## Cathepsin S (CTSS), Felis catus [M3W0Q1]

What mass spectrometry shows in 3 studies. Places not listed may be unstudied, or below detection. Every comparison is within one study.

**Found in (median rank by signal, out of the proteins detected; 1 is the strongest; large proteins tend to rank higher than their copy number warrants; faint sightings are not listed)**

connective tissue [rank 980 of 1800 (1 study)]
renal cortex [rank 1500 of 2600 (1 study)]
oocytes [rank 2200 of 3200 (1 study)]